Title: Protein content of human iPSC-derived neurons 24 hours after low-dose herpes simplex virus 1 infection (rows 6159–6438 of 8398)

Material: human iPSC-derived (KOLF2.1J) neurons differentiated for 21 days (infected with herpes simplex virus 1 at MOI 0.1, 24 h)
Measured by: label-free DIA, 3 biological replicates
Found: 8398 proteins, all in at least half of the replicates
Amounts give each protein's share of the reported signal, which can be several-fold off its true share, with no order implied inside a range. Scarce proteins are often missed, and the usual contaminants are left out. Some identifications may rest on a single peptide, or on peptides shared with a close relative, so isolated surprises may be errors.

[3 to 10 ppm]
symbol	protein_id	name	organism
ABCB1	P08183	ATP-dependent translocase ABCB1	Homo sapiens
ACAD10	Q6JQN1	Acyl-CoA dehydrogenase family member 10	Homo sapiens
ADAM12	O43184	Disintegrin and metalloproteinase domain-containing protein 12	Homo sapiens
ADCK1	Q86TW2	AarF domain-containing protein kinase 1	Homo sapiens
ADCK5	Q3MIX3	Uncharacterized aarF domain-containing protein kinase 5	Homo sapiens
ADCY2	Q08462	Adenylate cyclase type 2	Homo sapiens
ADCY5	O95622	Adenylate cyclase type 5	Homo sapiens
ADCY7	P51828	Adenylate cyclase type 7	Homo sapiens
AKAP6	Q13023	A-kinase anchor protein 6	Homo sapiens
ALPL	P05186	Alkaline phosphatase, tissue-nonspecific isozyme	Homo sapiens
ANO5	Q75V66	Anoctamin-5	Homo sapiens
ARFRP1	Q13795	ADP-ribosylation factor-related protein 1	Homo sapiens
ARHGEF1	Q92888	Rho guanine nucleotide exchange factor 1	Homo sapiens
ATF7IP	Q6VMQ6	Activating transcription factor 7-interacting protein 1	Homo sapiens
ATP11A	P98196	Phospholipid-transporting ATPase IH	Homo sapiens
BAZ1A	Q9NRL2	Bromodomain adjacent to zinc finger domain protein 1A	Homo sapiens
BCKDK	O14874	Branched-chain alpha-ketoacid dehydrogenase kinase	Homo sapiens
BOD1L1	Q8NFC6	Biorientation of chromosomes in cell division protein 1-like 1	Homo sapiens
BRD8	Q9H0E9	Bromodomain-containing protein 8	Homo sapiens
BTBD1/BTBD2	Q9H0C5	BTB/POZ domain-containing protein 1	Homo sapiens
BTD	P43251	Biotinidase	Homo sapiens
C2	P06681	Complement C2	Homo sapiens
CACNA1H	O95180	Voltage-dependent T-type calcium channel subunit alpha-1H	Homo sapiens
CACNG2	Q9Y698	Voltage-dependent calcium channel gamma-2 subunit	Homo sapiens
CBR4	Q8N4T8	3-oxoacyl-[acyl-carrier-protein] reductase	Homo sapiens
CCDC136	Q96JN2	Coiled-coil domain-containing protein 136	Homo sapiens
CCDC158	Q5M9N0	Coiled-coil domain-containing protein 158	Homo sapiens
CDC37L1	Q7L3B6	Hsp90 co-chaperone Cdc37-like 1	Homo sapiens
CDK19/CDK8	Q9BWU1	Cyclin-dependent kinase 19	Homo sapiens
CDR2L	Q86X02	Cerebellar degeneration-related protein 2-like	Homo sapiens
CES2	O00748	Cocaine esterase	Homo sapiens
CHEK1	O14757	Serine/threonine-protein kinase Chk1	Homo sapiens
CHST10	O43529	Carbohydrate sulfotransferase 10	Homo sapiens
CHST11	Q9NPF2	Carbohydrate sulfotransferase 11	Homo sapiens
CHST15	Q7LFX5	Carbohydrate sulfotransferase 15	Homo sapiens
CIP2A	Q8TCG1	Protein CIP2A	Homo sapiens
CLEC16A	Q2KHT3	Protein CLEC16A	Homo sapiens
CNEP1R1	Q8N9A8	Nuclear envelope phosphatase-regulatory subunit 1	Homo sapiens
CNGA3	Q16281	Cyclic nucleotide-gated channel alpha-3	Homo sapiens
CNOT4	O95628	CCR4-NOT transcription complex subunit 4	Homo sapiens
COX17	Q14061	Cytochrome c oxidase copper chaperone	Homo sapiens
CPEB3	Q8NE35	Cytoplasmic polyadenylation element-binding protein 3	Homo sapiens
CPQ	Q9Y646	Carboxypeptidase Q	Homo sapiens
CRPPA	A4D126	D-ribitol-5-phosphate cytidylyltransferase	Homo sapiens
CUTC	Q9NTM9	Copper homeostasis protein cutC homolog	Homo sapiens
CXXC1	Q9P0U4	CXXC-type zinc finger protein 1	Homo sapiens
CYB561	P49447	Transmembrane ascorbate-dependent reductase CYB561	Homo sapiens
DCUN1D4	Q92564	DCN1-like protein 4	Homo sapiens
DDX28	Q9NUL7	Probable ATP-dependent RNA helicase DDX28	Homo sapiens
DDX55	Q8NHQ9	ATP-dependent RNA helicase DDX55	Homo sapiens
DEGS1	O15121	Sphingolipid delta(4)-desaturase DES1	Homo sapiens
DENND6A	Q8IWF6	Protein DENND6A	Homo sapiens
DGCR2	P98153	Integral membrane protein DGCR2/IDD	Homo sapiens
DHX32	Q7L7V1	Putative pre-mRNA-splicing factor ATP-dependent RNA helicase DHX32	Homo sapiens
DIPK1B	Q5VUD6	Divergent protein kinase domain 1B	Homo sapiens
DNAAF10	Q96MX6	Dynein axonemal assembly factor 10	Homo sapiens
DNAAF9	Q5TEA3	Dynein axonemal assembly factor 9	Homo sapiens
DNTTIP1	Q9H147	Deoxynucleotidyltransferase terminal-interacting protein 1	Homo sapiens
DPF1	Q92782	Zinc finger protein neuro-d4	Homo sapiens
DYNC2I2	Q96EX3	Cytoplasmic dynein 2 intermediate chain 2	Homo sapiens
DZIP3	Q86Y13	E3 ubiquitin-protein ligase DZIP3	Homo sapiens
EFNA5	P52803	Ephrin-A5	Homo sapiens
ELFN2/ELFN1	Q5R3F8	Protein phosphatase 1 regulatory subunit 29	Homo sapiens
EMC9	Q9Y3B6	ER membrane protein complex subunit 9	Homo sapiens
EPB41L4A	Q9HCS5	Band 4.1-like protein 4A	Homo sapiens
EPG5	Q9HCE0	Ectopic P granules protein 5 homolog	Homo sapiens
EPHA2	P29317	Ephrin type-A receptor 2	Homo sapiens
ERAL1	O75616	GTPase Era, mitochondrial	Homo sapiens
ERCC5	P28715	DNA excision repair protein ERCC-5	Homo sapiens
ERO1B	Q86YB8	ERO1-like protein beta	Homo sapiens
ESF1	Q9H501	ESF1 homolog	Homo sapiens
ESRRG	P62508	Estrogen-related receptor gamma	Homo sapiens
EZH1	Q92800	Histone-lysine N-methyltransferase EZH1	Homo sapiens
FAM118A	Q9NWS6	Protein FAM118A	Homo sapiens
FAM210A	Q96ND0	Protein FAM210A	Homo sapiens
FAM221A	A4D161	Protein FAM221A	Homo sapiens
FAM76B	Q5HYJ3	Protein FAM76B	Homo sapiens
FBXL12	Q9NXK8	F-box/LRR-repeat protein 12	Homo sapiens
FBXL17	Q9UF56	F-box/LRR-repeat protein 17	Homo sapiens
FBXO6	Q9NRD1	F-box only protein 6	Homo sapiens
FCHSD2	O94868	F-BAR and double SH3 domains protein 2	Homo sapiens
FGFBP3	Q8TAT2	Fibroblast growth factor-binding protein 3	Homo sapiens
FHL3	Q13643	Four and a half LIM domains protein 3	Homo sapiens
FNIP1/FNIP2	Q8TF40	Folliculin-interacting protein 1	Homo sapiens
GARRE1	O15063	Granule associated Rac and RHOG effector protein 1	Homo sapiens
gK	P68331	Envelope glycoprotein K	Human herpesvirus 1
GNAT3	A8MTJ3	Guanine nucleotide-binding protein G(t) subunit alpha-3	Homo sapiens
GRK4	P32298	G protein-coupled receptor kinase 4	Homo sapiens
GSE1	Q14687	Genetic suppressor element 1	Homo sapiens
HCN2	Q9UL51	Potassium/sodium hyperpolarization-activated cyclic nucleotide-gated channel 2	Homo sapiens
HELZ2	Q9BYK8	3'-5' exoribonuclease HELZ2	Homo sapiens
HGH1	Q9BTY7	Protein HGH1 homolog	Homo sapiens
HLTF	Q14527	Helicase-like transcription factor	Homo sapiens
HOMEZ	Q8IX15	Homeobox and leucine zipper protein Homez	Homo sapiens
HPR/HP	P00739	Haptoglobin-related protein	Homo sapiens
HS3ST1	O14792	Heparan sulfate glucosamine 3-O-sulfotransferase 1	Homo sapiens
HSD11B1L	Q7Z5J1	Hydroxysteroid 11-beta-dehydrogenase 1-like protein	Homo sapiens
HTD2	P86397	Hydroxyacyl-thioester dehydratase type 2, mitochondrial	Homo sapiens
HUS1	O60921	Checkpoint protein HUS1	Homo sapiens
HYCC1	Q9BYI3	Hyccin	Homo sapiens
IGSF21	Q96ID5	Immunoglobulin superfamily member 21	Homo sapiens
IGSF9B	Q9UPX0	Protein turtle homolog B	Homo sapiens
IMPACT	Q9P2X3	Protein IMPACT	Homo sapiens
KAT2A	Q92830	Histone acetyltransferase KAT2A	Homo sapiens
KAT8	Q9H7Z6	Histone acetyltransferase KAT8	Homo sapiens
KCNA6	P17658	Potassium voltage-gated channel subfamily A member 6	Homo sapiens
KCNB1	Q14721	Potassium voltage-gated channel subfamily B member 1	Homo sapiens
KCNN3	Q9UGI6	Small conductance calcium-activated potassium channel protein 3	Homo sapiens
KCTD9	Q7L273	BTB/POZ domain-containing protein KCTD9	Homo sapiens
KHNYN	O15037	Protein KHNYN	Homo sapiens
KIF11	P52732	Kinesin-like protein KIF11	Homo sapiens
KLHL12	Q53G59	Kelch-like protein 12	Homo sapiens
KLHL25	Q9H0H3	Kelch-like protein 25	Homo sapiens
KLHL8	Q9P2G9	Kelch-like protein 8	Homo sapiens
KMT2A	Q03164	Histone-lysine N-methyltransferase 2A	Homo sapiens
KNTC1	P50748	Kinetochore-associated protein 1	Homo sapiens
KRI1	Q8N9T8	Protein KRI1 homolog	Homo sapiens
L1TD1	Q5T7N2	LINE-1 type transposase domain-containing protein 1	Homo sapiens
LCMT2	O60294	tRNA wybutosine-synthesizing protein 4	Homo sapiens
LHFPL2	Q6ZUX7	LHFPL tetraspan subfamily member 2 protein	Homo sapiens
LHFPL6	Q9Y693	LHFPL tetraspan subfamily member 6 protein	Homo sapiens
LIMD2	Q9BT23	LIM domain-containing protein 2	Homo sapiens
LIPT2	A6NK58	Octanoyl-[acyl-carrier-protein]:protein N-octanoyltransferase LIPT2, mitochondrial	Homo sapiens
LRIG2	O94898	Leucine-rich repeats and immunoglobulin-like domains protein 2	Homo sapiens
LSM10	Q969L4	U7 snRNA-associated Sm-like protein LSm10	Homo sapiens
MACIR	Q96GV9	Macrophage immunometabolism regulator	Homo sapiens
MAPK4	P31152	Mitogen-activated protein kinase 4	Homo sapiens
MDK	P21741	Midkine	Homo sapiens
MED15	Q96RN5	Mediator of RNA polymerase II transcription subunit 15	Homo sapiens
MED6	O75586	Mediator of RNA polymerase II transcription subunit 6	Homo sapiens
METTL15	A6NJ78	12S rRNA N(4)-cytidine methyltransferase METTL15	Homo sapiens
MFHAS1	Q9Y4C4	Malignant fibrous histiocytoma-amplified sequence 1	Homo sapiens
MGMT	P16455	Methylated-DNA--protein-cysteine methyltransferase	Homo sapiens
MKS1	Q9NXB0	Tectonic-like complex member MKS1	Homo sapiens
MLLT1	Q03111	Protein ENL	Homo sapiens
MPHOSPH6	Q99547	M-phase phosphoprotein 6	Homo sapiens
MPV17	P39210	Mitochondrial inner membrane protein Mpv17	Homo sapiens
MRM1	Q6IN84	rRNA methyltransferase 1, mitochondrial	Homo sapiens
MTERF4	Q7Z6M4	Transcription termination factor 4, mitochondrial	Homo sapiens
MTFMT	Q96DP5	Methionyl-tRNA formyltransferase, mitochondrial	Homo sapiens
MTM1	Q13496	Myotubularin	Homo sapiens
MUL1	Q969V5	Mitochondrial ubiquitin ligase activator of NFKB 1	Homo sapiens
NADK	O95544	NAD kinase	Homo sapiens
NDST1	P52848	Bifunctional heparan sulfate N-deacetylase/N-sulfotransferase 1	Homo sapiens
NDUFB11	Q9NX14	NADH dehydrogenase [ubiquinone] 1 beta subcomplex subunit 11, mitochondrial	Homo sapiens
NELL1	Q92832	Protein kinase C-binding protein NELL1	Homo sapiens
NKTR	P30414	NK-tumor recognition protein	Homo sapiens
NOA1	Q8NC60	Nitric oxide-associated protein 1	Homo sapiens
NOM1	Q5C9Z4	Nucleolar MIF4G domain-containing protein 1	Homo sapiens
NPDC1	Q9NQX5	Neural proliferation differentiation and control protein 1	Homo sapiens
NRG1	Q02297	Pro-neuregulin-1, membrane-bound isoform	Homo sapiens
NRXN3	Q9HDB5	Neurexin-3-beta	Homo sapiens
NSG2	Q9Y328	Neuronal vesicle trafficking-associated protein 2	Homo sapiens
NSUN6	Q8TEA1	tRNA (cytosine(72)-C(5))-methyltransferase NSUN6	Homo sapiens
NUB1	Q9Y5A7	NEDD8 ultimate buster 1	Homo sapiens
NUDT12	Q9BQG2	NAD-capped RNA hydrolase NUDT12	Homo sapiens
NYAP2	Q9P242	Neuronal tyrosine-phosphorylated phosphoinositide-3-kinase adapter 2	Homo sapiens
OTUD7B	Q6GQQ9	OTU domain-containing protein 7B	Homo sapiens
PAQR4	Q8N4S7	Progestin and adipoQ receptor family member 4	Homo sapiens
PARP16	Q8N5Y8	Protein mono-ADP-ribosyltransferase PARP16	Homo sapiens
PCDH8	O95206	Protocadherin-8	Homo sapiens
PCM1	Q15154	Pericentriolar material 1 protein	Homo sapiens
PDE1C	Q14123	Dual specificity calcium/calmodulin-dependent 3',5'-cyclic nucleotide phosphodiesterase 1C	Homo sapiens
PDK2	Q15119	[Pyruvate dehydrogenase (acetyl-transferring)] kinase isozyme 2, mitochondrial	Homo sapiens
PDZD4	Q76G19	PDZ domain-containing protein 4	Homo sapiens
PEMT	Q9UBM1	Phosphatidylethanolamine N-methyltransferase	Homo sapiens
PET100	P0DJ07	Protein PET100 homolog, mitochondrial	Homo sapiens
PGGT1B	P53609	Geranylgeranyl transferase type-1 subunit beta	Homo sapiens
PHF21A	Q96BD5	PHD finger protein 21A	Homo sapiens
PHLDA3	Q9Y5J5	Pleckstrin homology-like domain family A member 3	Homo sapiens
PHOSPHO2	Q8TCD6	Pyridoxal phosphate phosphatase PHOSPHO2	Homo sapiens
PIEZO2	Q9H5I5	Piezo-type mechanosensitive ion channel component 2	Homo sapiens
PIGQ	Q9BRB3	Phosphatidylinositol N-acetylglucosaminyltransferase subunit Q	Homo sapiens
PIK3R3	Q92569	Phosphatidylinositol 3-kinase regulatory subunit gamma	Homo sapiens
PLA2G6	O60733	85/88 kDa calcium-independent phospholipase A2	Homo sapiens
PLIN3	O60664	Perilipin-3	Homo sapiens
PLPPR4	Q7Z2D5	Phospholipid phosphatase-related protein type 4	Homo sapiens
POLA1	P09884	DNA polymerase alpha catalytic subunit	Homo sapiens
POLI	Q9UNA4	DNA polymerase iota	Homo sapiens
POLR1G	O15446	DNA-directed RNA polymerase I subunit RPA34	Homo sapiens
POLR2D	O15514	DNA-directed RNA polymerase II subunit RPB4	Homo sapiens
POU4F1	Q01851	POU domain, class 4, transcription factor 1	Homo sapiens
PPP1R12C	Q9BZL4	Protein phosphatase 1 regulatory subunit 12C	Homo sapiens
PPP1R14A	Q96A00	Protein phosphatase 1 regulatory subunit 14A	Homo sapiens
PRADC1	Q9BSG0	Protease-associated domain-containing protein 1	Homo sapiens
PRPF18	Q99633	Pre-mRNA-splicing factor 18	Homo sapiens
PTPN13	Q12923	Tyrosine-protein phosphatase non-receptor type 13	Homo sapiens
PTPRN	Q16849	Receptor-type tyrosine-protein phosphatase-like N	Homo sapiens
RAB11FIP5	Q9BXF6	Rab11 family-interacting protein 5	Homo sapiens
RAB28	P51157	Ras-related protein Rab-28	Homo sapiens
RALGDS	Q12967	Ral guanine nucleotide dissociation stimulator	Homo sapiens
RALGPS1	Q5JS13	Ras-specific guanine nucleotide-releasing factor RalGPS1	Homo sapiens
RBMS3	Q6XE24	RNA-binding motif, single-stranded-interacting protein 3	Homo sapiens
RBPMS	Q93062	RNA-binding protein with multiple splicing	Homo sapiens
RHOG	P84095	Rho-related GTP-binding protein RhoG	Homo sapiens
RILPL1	Q5EBL4	RILP-like protein 1	Homo sapiens
RIMKLB	Q9ULI2	Beta-citrylglutamate synthase B	Homo sapiens
RIOK2	Q9BVS4	Serine/threonine-protein kinase RIO2	Homo sapiens
RNASEL	Q05823	2-5A-dependent ribonuclease	Homo sapiens
RND3	P61587	Rho-related GTP-binding protein RhoE	Homo sapiens
RNF121/RNF175	Q9H920	E3 ubiquitin ligase RNF121	Homo sapiens
RNF34	Q969K3	E3 ubiquitin-protein ligase RNF34	Homo sapiens
RNFT2	Q96EX2	E3 ubiquitin-protein ligase RNFT2	Homo sapiens
RPF1	Q9H9Y2	Ribosome production factor 1	Homo sapiens
RPH3A	Q9Y2J0	Rabphilin-3A	Homo sapiens
RPS19BP1	Q86WX3	Active regulator of SIRT1	Homo sapiens
RPS6KA2	Q15349	Ribosomal protein S6 kinase alpha-2	Homo sapiens
RRAGB	Q5VZM2	Ras-related GTP-binding protein B	Homo sapiens
RTN4RL1	Q86UN2	Reticulon-4 receptor-like 1	Homo sapiens
S100A10	P60903	Protein S100-A10	Homo sapiens
S100A11	P31949	Protein S100-A11	Homo sapiens
SAP130	Q9H0E3	Histone deacetylase complex subunit SAP130	Homo sapiens
SAP30	O75446	Histone deacetylase complex subunit SAP30	Homo sapiens
SCOC	Q9UIL1	Short coiled-coil protein	Homo sapiens
SCUBE3	Q8IX30	Signal peptide, CUB and EGF-like domain-containing protein 3	Homo sapiens
SENP7	Q9BQF6	Sentrin-specific protease 7	Homo sapiens
SERPINF1	P36955	Pigment epithelium-derived factor	Homo sapiens
SHFL	Q9NUL5	Shiftless antiviral inhibitor of ribosomal frameshifting protein	Homo sapiens
SHISA6	Q6ZSJ9	Protein shisa-6	Homo sapiens
SHMT1	P34896	Serine hydroxymethyltransferase, cytosolic	Homo sapiens
SHROOM3/SHROOM2/SHROOM4	Q8TF72	Protein Shroom3	Homo sapiens
SKP2	Q13309	S-phase kinase-associated protein 2	Homo sapiens
SLC11A2	P49281	Natural resistance-associated macrophage protein 2	Homo sapiens
SLC24A3	Q9HC58	Sodium/potassium/calcium exchanger 3	Homo sapiens
SLC39A7	Q92504	Zinc transporter SLC39A7	Homo sapiens
SLC44A5	Q8NCS7	Choline transporter-like protein 5	Homo sapiens
SLCO3A1	Q9UIG8	Solute carrier organic anion transporter family member 3A1	Homo sapiens
SLFN5	Q08AF3	Schlafen family member 5	Homo sapiens
SNX8	Q9Y5X2	Sorting nexin-8	Homo sapiens
SSH1	Q8WYL5	Protein phosphatase Slingshot homolog 1	Homo sapiens
ST3GAL1	Q11201	CMP-N-acetylneuraminate-beta-galactosamide-alpha-2,3-sialyltransferase 1	Homo sapiens
ST8SIA2	Q92186	Alpha-2,8-sialyltransferase 8B	Homo sapiens
STK33	Q9BYT3	Serine/threonine-protein kinase 33	Homo sapiens
STOML1	Q9UBI4	Stomatin-like protein 1	Homo sapiens
STX6	O43752	Syntaxin-6	Homo sapiens
SUFU	Q9UMX1	Suppressor of fused homolog	Homo sapiens
SUPT20H	Q8NEM7	Transcription factor SPT20 homolog	Homo sapiens
TAB2	Q9NYJ8	TGF-beta-activated kinase 1 and MAP3K7-binding protein 2	Homo sapiens
TAF2	Q6P1X5	Transcription initiation factor TFIID subunit 2	Homo sapiens
TAF9/TAF9B	Q16594	Transcription initiation factor TFIID subunit 9	Homo sapiens
TATDN3	Q17R31	Deoxyribonuclease TATDN3	Homo sapiens
TBC1D2B	Q9UPU7	TBC1 domain family member 2B	Homo sapiens
TBC1D8	O95759	TBC1 domain family member 8	Homo sapiens
TCEAL4	Q96EI5	Transcription elongation factor A protein-like 4	Homo sapiens
TCN2	P20062	Transcobalamin-2	Homo sapiens
TDRD7	Q8NHU6	Tudor domain-containing protein 7	Homo sapiens
TGS1	Q96RS0	Trimethylguanosine synthase	Homo sapiens
TMEM131	Q92545	Transmembrane protein 131	Homo sapiens
TMEM161B	Q8NDZ6	Transmembrane protein 161B	Homo sapiens
TNFRSF21	O75509	Tumor necrosis factor receptor superfamily member 21	Homo sapiens
TNK2	Q07912	Activated CDC42 kinase 1	Homo sapiens
TPBGL	P0DKB5	Trophoblast glycoprotein-like	Homo sapiens
TPST2	O60704	Protein-tyrosine sulfotransferase 2	Homo sapiens
TRM3	P04295	Tripartite terminase subunit 3	Human herpesvirus 1
TRPC4AP	Q8TEL6	Short transient receptor potential channel 4-associated protein	Homo sapiens
TSPYL1	Q9H0U9	Testis-specific Y-encoded-like protein 1	Homo sapiens
TTC38	Q5R3I4	Tetratricopeptide repeat protein 38	Homo sapiens
UAP1L1	Q3KQV9	UDP-N-acetylhexosamine pyrophosphorylase-like protein 1	Homo sapiens
UBE2G2	P60604	Ubiquitin-conjugating enzyme E2 G2	Homo sapiens
UBE2S	Q16763	Ubiquitin-conjugating enzyme E2 S	Homo sapiens
UL52	P10236	DNA primase	Human herpesvirus 1
UNK	Q9C0B0	RING finger protein unkempt homolog	Homo sapiens
VEZF1	Q14119	Vascular endothelial zinc finger 1	Homo sapiens
VPS9D1	Q9Y2B5	VPS9 domain-containing protein 1	Homo sapiens
WDCP	Q9H6R7	WD repeat and coiled-coil-containing protein	Homo sapiens
WDR89	Q96FK6	WD repeat-containing protein 89	Homo sapiens
WDTC1	Q8N5D0	WD and tetratricopeptide repeats protein 1	Homo sapiens
WLS	Q5T9L3	Protein wntless homolog	Homo sapiens
YEATS2	Q9ULM3	YEATS domain-containing protein 2	Homo sapiens
ZBED1	O96006	E3 SUMO-protein ligase ZBED1	Homo sapiens
ZFYVE26	Q68DK2	Zinc finger FYVE domain-containing protein 26	Homo sapiens
ZKSCAN1	P17029	Zinc finger protein with KRAB and SCAN domains 1	Homo sapiens
ZNF143	P52747	Zinc finger protein 143	Homo sapiens
ZNF24	P17028	Zinc finger protein 24	Homo sapiens
ZNF280D	Q6N043	Zinc finger protein 280D	Homo sapiens
ZNF536	O15090	Zinc finger protein 536	Homo sapiens
ZNF581	Q9P0T4	Zinc finger protein 581	Homo sapiens
ZNF622	Q969S3	Cytoplasmic 60S subunit biogenesis factor ZNF622	Homo sapiens
ZNF728/ZNF208/ZNF676/…	P0DKX0	Zinc finger protein 728	Homo sapiens
ZNF791	Q3KP31	Zinc finger protein 791	Homo sapiens